BCL2 associated athanogene 5 (BAG5), Canis lupus

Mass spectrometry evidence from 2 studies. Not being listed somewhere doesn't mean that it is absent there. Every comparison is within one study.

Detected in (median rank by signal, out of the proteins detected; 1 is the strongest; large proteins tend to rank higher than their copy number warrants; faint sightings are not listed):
  endothelial colony-forming cells; #2900 of 7200 (1 study)

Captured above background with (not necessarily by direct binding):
  anti-GFP pull-downs from MDCK-C7 cells expressing tagged human claudins or GFP; claudin 14 pull-down vs GFP alone: 2× (n=4)
  anti-GFP pull-downs from MDCK-C7 cells expressing tagged human claudins or GFP; claudin 24 pull-down vs GFP alone: 2.2× (n=4)
  anti-GFP pull-downs from MDCK-C7 cells expressing tagged human claudins or GFP; claudin 5 pull-down vs GFP alone: quantified only in Claudin 5 (n=4)